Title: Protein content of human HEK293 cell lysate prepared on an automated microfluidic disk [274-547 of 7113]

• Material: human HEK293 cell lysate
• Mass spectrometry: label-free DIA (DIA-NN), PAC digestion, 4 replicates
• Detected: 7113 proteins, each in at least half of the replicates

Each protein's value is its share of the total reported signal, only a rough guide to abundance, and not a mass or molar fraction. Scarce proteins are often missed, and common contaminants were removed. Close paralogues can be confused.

274. FAU Ubiquitin-like FUBI-ribosomal protein eS30 fusion protein | 0.054%
275. EMC1 ER membrane protein complex subunit 1 | 0.054%
276. NAP1L4 Nucleosome assembly protein 1-like 4 | 0.053%
277. PLPBP Pyridoxal phosphate homeostasis protein | 0.053%
278. HYPK Huntingtin-interacting protein K | 0.053%
279. ACLY ATP-citrate synthase | 0.053%
280. IMPDH2 Inosine-5'-monophosphate dehydrogenase 2 | 0.052%
281. PSMA1 Proteasome subunit alpha type-1 | 0.052%
282. AK2 Adenylate kinase 2, mitochondrial | 0.052%
283. SUMO1 Small ubiquitin-related modifier 1 | 0.052%
284. RPL21 Large ribosomal subunit protein eL21 | 0.052%
285. COX4I1 Cytochrome c oxidase subunit 4 isoform 1, mitochondrial | 0.052%
286. RPS15 Small ribosomal subunit protein uS19 | 0.052%
287. MSN Moesin | 0.052%
288. MYH9 Myosin-9 | 0.051%
289. SNRNP70 U1 small nuclear ribonucleoprotein 70 kDa | 0.051%
290. CSE1L Exportin-2 | 0.051%
291. CCT5 T-complex protein 1 subunit epsilon | 0.05%
292. FKBP4 Peptidyl-prolyl cis-trans isomerase FKBP4 | 0.05%
293. PDCD5 Programmed cell death protein 5 | 0.05%
294. EIF1AX Eukaryotic translation initiation factor 1A, X-chromosomal | 0.05%
295. RCC1 Regulator of chromosome condensation | 0.05%
296. MACROH2A1 Core histone macro-H2A.1 | 0.05%
297. CCT7 T-complex protein 1 subunit eta | 0.05%
298. ILF2 Interleukin enhancer-binding factor 2 | 0.049%
299. DDX5 Probable ATP-dependent RNA helicase DDX5 | 0.049%
300. ATP5MG ATP synthase F(0) complex subunit g, mitochondrial | 0.049%
301. H1-0 Histone H1.0 | 0.049%
302. RPL36A Large ribosomal subunit protein eL42 | 0.049%
303. KPNA2 Importin subunit alpha-1 | 0.049%
304. MDH1 Malate dehydrogenase, cytoplasmic | 0.048%
305. EFTUD2 116 kDa U5 small nuclear ribonucleoprotein component | 0.048%
306. PLS3 Plastin-3 | 0.048%
307. GRIPAP1 GRIP1-associated protein 1 | 0.048%
308. PSMB6 Proteasome subunit beta type-6 | 0.048%
309. ST13 Hsc70-interacting protein | 0.048%
310. RPL9 Large ribosomal subunit protein uL6 | 0.048%
311. YWHAB 14-3-3 protein beta/alpha | 0.047%
312. NUDC Nuclear migration protein nudC | 0.047%
313. ATP5IF1 ATPase inhibitor, mitochondrial | 0.047%
314. YWHAG 14-3-3 protein gamma | 0.046%
315. PRKCSH Glucosidase 2 subunit beta | 0.046%
316. RHOA Transforming protein RhoA | 0.046%
317. CDK1 Cyclin-dependent kinase 1 | 0.046%
318. RPL34 Large ribosomal subunit protein eL34 | 0.046%
319. GOT2 Aspartate aminotransferase, mitochondrial | 0.046%
320. EIF3G Eukaryotic translation initiation factor 3 subunit G | 0.046%
321. ETFB Electron transfer flavoprotein subunit beta | 0.046%
322. DDX21 Nucleolar RNA helicase 2 | 0.046%
323. HSPA4 Heat shock 70 kDa protein 4 | 0.046%
324. CBX3 Chromobox protein homolog 3 | 0.046%
325. H1-10 Histone H1.10 | 0.046%
326. GDI2 Rab GDP dissociation inhibitor beta | 0.045%
327. CLTC Clathrin heavy chain 1 | 0.045%
328. HNRNPA0 Heterogeneous nuclear ribonucleoprotein A0 | 0.045%
329. KHSRP Far upstream element-binding protein 2 | 0.045%
330. RPLP0 Large ribosomal subunit protein uL10 | 0.045%
331. P4HB Protein disulfide-isomerase | 0.045%
332. MAGOH Protein mago nashi homolog | 0.045%
333. RACK1 Small ribosomal subunit protein RACK1 | 0.045%
334. RPS12 Small ribosomal subunit protein eS12 | 0.045%
335. SNX1 Sorting nexin-1 | 0.045%
336. PTPRF Receptor-type tyrosine-protein phosphatase F | 0.045%
337. PITPNB Phosphatidylinositol transfer protein beta isoform | 0.045%
338. MYL6 Myosin light polypeptide 6 | 0.044%
339. SSB Lupus La protein | 0.044%
340. SRM Spermidine synthase | 0.044%
341. MAPRE1 Microtubule-associated protein RP/EB family member 1 | 0.044%
342. PDIA4 Protein disulfide-isomerase A4 | 0.044%
343. RBBP7 Histone-binding protein RBBP7 | 0.044%
344. CALR Calreticulin | 0.044%
345. TECR Very-long-chain enoyl-CoA reductase | 0.043%
346. STOML2 Stomatin-like protein 2, mitochondrial | 0.043%
347. TFAM Transcription factor A, mitochondrial | 0.043%
348. LUC7L2 Putative RNA-binding protein Luc7-like 2 | 0.043%
349. HDGF Hepatoma-derived growth factor | 0.043%
350. DYNC1H1 Cytoplasmic dynein 1 heavy chain 1 | 0.043%
351. OAT Ornithine aminotransferase, mitochondrial | 0.042%
352. ACAT1 Acetyl-CoA acetyltransferase, mitochondrial | 0.042%
353. DDX3X ATP-dependent RNA helicase DDX3X | 0.042%
354. CBR1 Carbonyl reductase [NADPH] 1 | 0.042%
355. KCTD12 BTB/POZ domain-containing protein KCTD12 | 0.042%
356. ATIC Bifunctional purine biosynthesis protein ATIC | 0.042%
357. EZR Ezrin | 0.042%
358. RUVBL2 RuvB-like 2 | 0.042%
359. PSAT1 Phosphoserine aminotransferase | 0.042%
360. UBE2I SUMO-conjugating enzyme UBC9 | 0.042%
361. PPP2R1A Serine/threonine-protein phosphatase 2A 65 kDa regulatory subunit A alpha isoform | 0.042%
362. RPS16 Small ribosomal subunit protein uS9 | 0.042%
363. HMGA1 High mobility group protein HMG-I/HMG-Y | 0.042%
364. APEX1 DNA repair nuclease/redox regulator APEX1 | 0.041%
365. UBE2M NEDD8-conjugating enzyme Ubc12 | 0.041%
366. TOP1 DNA topoisomerase 1 | 0.041%
367. EIF3E Eukaryotic translation initiation factor 3 subunit E | 0.041%
368. SND1 Staphylococcal nuclease domain-containing protein 1 | 0.041%
369. HPRT1 Hypoxanthine-guanine phosphoribosyltransferase | 0.041%
370. EPRS1 Bifunctional glutamate/proline--tRNA ligase | 0.041%
371. RUVBL1 RuvB-like 1 | 0.041%
372. TAF15 TATA-binding protein-associated factor 2N | 0.041%
373. COX5B Cytochrome c oxidase subunit 5B, mitochondrial | 0.041%
374. ATXN2 Ataxin-2 | 0.04%
375. PUF60 Poly(U)-binding-splicing factor PUF60 | 0.04%
376. RPN1 Dolichyl-diphosphooligosaccharide--protein glycosyltransferase subunit 1 | 0.04%
377. RPL37A Large ribosomal subunit protein eL43 | 0.04%
378. NEDD8 Ubiquitin-like protein NEDD8 | 0.04%
379. DDOST Dolichyl-diphosphooligosaccharide--protein glycosyltransferase 48 kDa subunit | 0.04%
380. AKR1B1 Aldo-keto reductase family 1 member B1 | 0.04%
381. PGD 6-phosphogluconate dehydrogenase, decarboxylating | 0.04%
382. RAC1 Ras-related C3 botulinum toxin substrate 1 | 0.04%
383. RPS17 Small ribosomal subunit protein eS17 | 0.04%
384. CDC37 Hsp90 co-chaperone Cdc37 | 0.039%
385. JPT2 Jupiter microtubule associated homolog 2 | 0.039%
386. MAPK7 Mitogen-activated protein kinase 7 | 0.039%
387. TRA2B Transformer-2 protein homolog beta | 0.039%
388. H1-3 Histone H1.3 | 0.039%
389. RPL35 Large ribosomal subunit protein uL29 | 0.039%
390. ESD S-formylglutathione hydrolase | 0.039%
391. SNW1 SNW domain-containing protein 1 | 0.039%
392. SLC3A2 Amino acid transporter heavy chain SLC3A2 | 0.039%
393. CLIC1 Chloride intracellular channel protein 1 | 0.039%
394. MARCKSL1 MARCKS-related protein | 0.038%
395. PAICS Bifunctional phosphoribosylaminoimidazole carboxylase/phosphoribosylaminoimidazole succinocarboxamide synthetase | 0.038%
396. RNPS1 RNA-binding protein with serine-rich domain 1 | 0.038%
397. SNRPF Small nuclear ribonucleoprotein F | 0.038%
398. SFXN1 Sideroflexin-1 | 0.038%
399. BCAP31 B-cell receptor-associated protein 31 | 0.038%
400. CALM1 Calmodulin-1 | 0.038%
401. PCMT1 Protein-L-isoaspartate(D-aspartate) O-methyltransferase | 0.038%
402. SRSF6 Serine/arginine-rich splicing factor 6 | 0.038%
403. NUDT21 Cleavage and polyadenylation specificity factor subunit 5 | 0.037%
404. LMNB2 Lamin-B2 | 0.037%
405. CCDC47 PAT complex subunit CCDC47 | 0.037%
406. HSD17B10 3-hydroxyacyl-CoA dehydrogenase type-2 | 0.037%
407. EIF4G1 Eukaryotic translation initiation factor 4 gamma 1 | 0.037%
408. SRP14 Signal recognition particle 14 kDa protein | 0.037%
409. EIF4B Eukaryotic translation initiation factor 4B | 0.037%
410. DNAJC8 DnaJ homolog subfamily C member 8 | 0.037%
411. TARS1 Threonine--tRNA ligase 1, cytoplasmic | 0.037%
412. SAP18 Histone deacetylase complex subunit SAP18 | 0.036%
413. SRRM2 Serine/arginine repetitive matrix protein 2 | 0.036%
414. EMD Emerin | 0.036%
415. FASN Fatty acid synthase | 0.036%
416. AHSA1 Activator of 90 kDa heat shock protein ATPase homolog 1 | 0.036%
417. DHX15 ATP-dependent RNA helicase DHX15 | 0.036%
418. EIF3A Eukaryotic translation initiation factor 3 subunit A | 0.036%
419. IARS1 Isoleucine--tRNA ligase, cytoplasmic | 0.036%
420. PRKDC DNA-dependent protein kinase catalytic subunit | 0.036%
421. LRPPRC Leucine-rich PPR motif-containing protein, mitochondrial | 0.036%
422. SF3B2 Splicing factor 3B subunit 2 | 0.036%
423. RAB11B Ras-related protein Rab-11B | 0.036%
424. CYCS Cytochrome c | 0.036%
425. EIF3C Eukaryotic translation initiation factor 3 subunit C | 0.035%
426. GORAB RAB6-interacting golgin | 0.035%
427. COX6C Cytochrome c oxidase subunit 6C | 0.035%
428. G3BP1 Ras GTPase-activating protein-binding protein 1 | 0.035%
429. AARS1 Alanine--tRNA ligase, cytoplasmic | 0.035%
430. PRDX4 Peroxiredoxin-4 | 0.035%
431. RAB3D Ras-related protein Rab-3D | 0.035%
432. RAD23B UV excision repair protein RAD23 homolog B | 0.035%
433. RBM39 RNA-binding protein 39 | 0.035%
434. FKBP3 Peptidyl-prolyl cis-trans isomerase FKBP3 | 0.034%
435. MCM6 DNA replication licensing factor MCM6 | 0.034%
436. PRPF19 Pre-mRNA-processing factor 19 | 0.034%
437. BANF1 Barrier-to-autointegration factor | 0.034%
438. SNRPD1 Small nuclear ribonucleoprotein Sm D1 | 0.034%
439. PSMC1 26S proteasome regulatory subunit 4 | 0.034%
440. VDAC2 Non-selective voltage-gated ion channel VDAC2 | 0.034%
441. GTF2I General transcription factor II-I | 0.034%
442. DNAAF10 Dynein axonemal assembly factor 10 | 0.034%
443. SF3B3 Splicing factor 3B subunit 3 | 0.034%
444. VDAC1 Non-selective voltage-gated ion channel VDAC1 | 0.033%
445. SNRPA1 U2 small nuclear ribonucleoprotein A' | 0.033%
446. MRPS2 Small ribosomal subunit protein uS2m | 0.033%
447. CALU Calumenin | 0.033%
448. MT-CO2 Cytochrome c oxidase subunit 2 | 0.033%
449. NUMA1 Nuclear mitotic apparatus protein 1 | 0.033%
450. UQCRC1 Cytochrome b-c1 complex subunit 1, mitochondrial | 0.033%
451. ATP5F1E ATP synthase F(1) complex subunit epsilon, mitochondrial | 0.033%
452. S100A9 Protein S100-A9 | 0.033%
453. HNRNPR Heterogeneous nuclear ribonucleoprotein R | 0.033%
454. BCLAF1 Bcl-2-associated transcription factor 1 | 0.033%
455. DARS2 Aspartate--tRNA ligase, mitochondrial | 0.033%
456. UBE2L3 Ubiquitin-conjugating enzyme E2 L3 | 0.033%
457. SARNP SAP domain-containing ribonucleoprotein | 0.032%
458. COX17 Cytochrome c oxidase copper chaperone | 0.032%
459. CSTB Cystatin-B | 0.032%
460. GART Trifunctional purine biosynthetic protein adenosine-3 | 0.032%
461. IDH3A Isocitrate dehydrogenase [NAD] subunit alpha, mitochondrial | 0.032%
462. NOLC1 Nucleolar and coiled-body phosphoprotein 1 | 0.032%
463. RPS10 Small ribosomal subunit protein eS10 | 0.032%
464. ATP5PD ATP synthase peripheral stalk subunit d, mitochondrial | 0.032%
465. SF3B6 Splicing factor 3B subunit 6 | 0.032%
466. RPL37 Large ribosomal subunit protein eL37 | 0.032%
467. DDX6 Probable ATP-dependent RNA helicase DDX6 | 0.032%
468. EFL1 Elongation factor-like GTPase 1 | 0.032%
469. PSMC4 26S proteasome regulatory subunit 6B | 0.031%
470. PSMD11 26S proteasome non-ATPase regulatory subunit 11 | 0.031%
471. TMED9 Transmembrane emp24 domain-containing protein 9 | 0.031%
472. RPL18A Large ribosomal subunit protein eL20 | 0.031%
473. EDF1 Endothelial differentiation-related factor 1 | 0.031%
474. GMPS GMP synthase [glutamine-hydrolyzing] | 0.031%
475. ACTN4 Alpha-actinin-4 | 0.031%
476. HMGN2 Non-histone chromosomal protein HMG-17 | 0.031%
477. SSRP1 FACT complex subunit SSRP1 | 0.031%
478. CUTA Protein CutA | 0.031%
479. RTCB RNA-splicing ligase RtcB homolog | 0.031%
480. PFDN2 Prefoldin subunit 2 | 0.031%
481. SUB1 Activated RNA polymerase II transcriptional coactivator p15 | 0.031%
482. RTN4 Reticulon-4 | 0.031%
483. PSMC3 26S proteasome regulatory subunit 6A | 0.031%
484. TALDO1 Transaldolase | 0.031%
485. DLAT Dihydrolipoyllysine-residue acetyltransferase component of pyruvate dehydrogenase complex, mitochondrial | 0.031%
486. CAND1 Cullin-associated NEDD8-dissociated protein 1 | 0.031%
487. SMN1 Survival motor neuron protein | 0.03%
488. RPLP1 Large ribosomal subunit protein P1 | 0.03%
489. SF1 Splicing factor 1 | 0.03%
490. SNRPA U1 small nuclear ribonucleoprotein A | 0.03%
491. PTMS Parathymosin | 0.03%
492. PSMA4 Proteasome subunit alpha type-4 | 0.03%
493. XPO1 Exportin-1 | 0.03%
494. SEC61B Protein transport protein Sec61 subunit beta | 0.03%
495. ADRM1 Proteasomal ubiquitin receptor ADRM1 | 0.03%
496. ALDH18A1 Delta-1-pyrroline-5-carboxylate synthase | 0.03%
497. RBM3 RNA-binding protein 3 | 0.03%
498. TARDBP TAR DNA-binding protein 43 | 0.03%
499. SF3B1 Splicing factor 3B subunit 1 | 0.03%
500. IMMT MICOS complex subunit MIC60 | 0.03%
501. PAFAH1B2 Platelet-activating factor acetylhydrolase IB subunit alpha2 | 0.029%
502. PAXIP1 PAX-interacting protein 1 | 0.029%
503. HSP90AA4P Putative heat shock protein HSP 90-alpha A4 | 0.029%
504. CALD1 Caldesmon | 0.029%
505. NUP93 Nuclear pore complex protein Nup93 | 0.029%
506. RPL38 Large ribosomal subunit protein eL38 | 0.029%
507. CBX1 Chromobox protein homolog 1 | 0.029%
508. PSME3 Proteasome activator complex subunit 3 | 0.029%
509. UBE2V2 Ubiquitin-conjugating enzyme E2 variant 2 | 0.029%
510. EIF2S3 Eukaryotic translation initiation factor 2 subunit 3 | 0.029%
511. TPT1 Translationally-controlled tumor protein | 0.029%
512. AIFM1 Apoptosis-inducing factor 1, mitochondrial | 0.028%
513. HSPH1 Heat shock protein 105 kDa | 0.028%
514. NPM3 Nucleoplasmin-3 | 0.028%
515. PDHB Pyruvate dehydrogenase E1 component subunit beta, mitochondrial | 0.028%
516. SLC1A5 Neutral amino acid transporter B(0) | 0.028%
517. POLD1 DNA polymerase delta catalytic subunit | 0.028%
518. VAT1 Synaptic vesicle membrane protein VAT-1 homolog | 0.028%
519. TARS2 Threonine--tRNA ligase, mitochondrial | 0.028%
520. NOP58 Nucleolar protein 58 | 0.028%
521. GDI1 Rab GDP dissociation inhibitor alpha | 0.028%
522. ETF1 Eukaryotic peptide chain release factor subunit 1 | 0.028%
523. GBF1 Golgi-specific brefeldin A-resistance guanine nucleotide exchange factor 1 | 0.028%
524. PSMA2 Proteasome subunit alpha type-2 | 0.028%
525. FBL rRNA 2'-O-methyltransferase fibrillarin | 0.028%
526. MTDH Protein LYRIC | 0.028%
527. NUDT5 ADP-sugar pyrophosphatase | 0.028%
528. OPA1 Dynamin-like GTPase OPA1, mitochondrial | 0.028%
529. FLNA Filamin-A | 0.028%
530. FXR1 RNA-binding protein FXR1 | 0.028%
531. DAZAP1 DAZ-associated protein 1 | 0.028%
532. PSMA7 Proteasome subunit alpha type-7 | 0.028%
533. ANXA2 Annexin A2 | 0.028%
534. API5 Apoptosis inhibitor 5 | 0.028%
535. BOLA2 BolA-like protein 2 | 0.028%
536. FEN1 Flap endonuclease 1 | 0.027%
537. TNPO1 Transportin-1 | 0.027%
538. EIF3I Eukaryotic translation initiation factor 3 subunit I | 0.027%
539. HDAC1 Histone deacetylase 1 | 0.027%
540. DNPEP Aspartyl aminopeptidase | 0.027%
541. CAPZA1 F-actin-capping protein subunit alpha-1 | 0.027%
542. HINT2 Adenosine 5'-monophosphoramidase HINT2 | 0.027%
543. GARS1 Glycine--tRNA ligase | 0.027%
544. ZNF740 Zinc finger protein 740 | 0.027%
545. TIAL1 Nucleolysin TIAR | 0.027%
546. CLTA Clathrin light chain A | 0.027%
547. MAT2A S-adenosylmethionine synthase isoform type-2 | 0.027%